**Bordetella pertussis BP3159 – Extracellular solute-binding protein**

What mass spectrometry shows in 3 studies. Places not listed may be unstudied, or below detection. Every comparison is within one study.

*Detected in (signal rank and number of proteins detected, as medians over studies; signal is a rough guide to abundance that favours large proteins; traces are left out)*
* cultured cells	#1000 of 1900 (2 studies, 720 to 1300)

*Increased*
* Bordetella pertussis Tohama I cultured in Steiner-Scholte medium | hfq deletion vs wild type, both in iron-replete medium | quantified only in hfq mutant iron-replete (n=4)
* TCA-precipitated culture supernatant of Bordetella pertussis Tohama I grown in Stainer-Scholte medium | JN1 rplN 5'-UTR mutant vs wild type | 2× (n=3)

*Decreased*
* Bordetella pertussis Tohama I cultured in Steiner-Scholte medium | hfq deletion vs wild type, both in iron-depleted medium | 3.2× (n=4)
* Bordetella pertussis Tohama I cultured in Steiner-Scholte medium | iron-depleted vs iron-replete medium, hfq mutant | 2.5× (n=4)